**Caenorhabditis elegans eif-2gamma, protein-synthesizing GTPase [Q95XR0]**

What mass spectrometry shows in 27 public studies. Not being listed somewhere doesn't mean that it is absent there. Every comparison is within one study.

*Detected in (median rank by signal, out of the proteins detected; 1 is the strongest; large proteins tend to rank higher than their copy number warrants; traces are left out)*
- embryo: #200 of 1900 (1 study)
- whole animal: #330 of 4300 (5 studies, 170 to 520)
- gonad: #330 of 2500 (1 study)
- whole organism: #550 of 4500 (5 studies, 430 to 630)
- young adult: #610 of 4900 (3 studies, 240 to 660)
- L4 larva: #390 of 1700 (1 study)
- whole body: #440 of 1800 (7 studies, 270 to 820)
- adult worm: #510 of 2100 (1 study)
- intestine: #650 of 2100 (1 study)
- whole worm: #760 of 1400 (1 study)

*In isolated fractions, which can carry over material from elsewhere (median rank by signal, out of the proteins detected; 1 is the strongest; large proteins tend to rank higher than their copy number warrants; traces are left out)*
- whole-animal lysate, insoluble fraction: #260 of 2700 (1 study)
- whole animal, insoluble fraction: #410 of 3900 (1 study)
- whole-animal lysate, soluble fraction: #530 of 4000 (1 study)
- whole animal, polysomes: #470 of 2900 (1 study)

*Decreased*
- day 5 vs day 1 of adulthood, wild type — whole adult C. elegans worms — 1.6x (n=4)

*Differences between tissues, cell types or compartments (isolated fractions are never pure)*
- gonad vs intestine, single-worm tissue — Caenorhabditis elegans — 1.9x higher (n=6)
- gonad vs intestine, tissue pooled from five worms — Caenorhabditis elegans — 1.7x higher (n=4)
- gonad vs intestine — Caenorhabditis elegans — 3.2x higher (n=3)